PRKG1 – cGMP-dependent protein kinase in Equus caballus

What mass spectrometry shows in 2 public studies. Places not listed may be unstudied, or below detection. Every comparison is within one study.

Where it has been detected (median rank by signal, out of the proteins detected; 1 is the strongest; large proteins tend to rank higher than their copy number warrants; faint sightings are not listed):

right atrium; no. 1400 of 4800 (1 study)
left atrium; no. 2300 of 4500 (1 study)
right ventricle; no. 2600 of 4600 (1 study)
common digital extensor tendon; no. 2400 of 3800 (1 study)
deep digital flexor tendon; no. 2500 of 3900 (1 study)
superficial digital flexor tendon; no. 2800 of 4600 (1 study)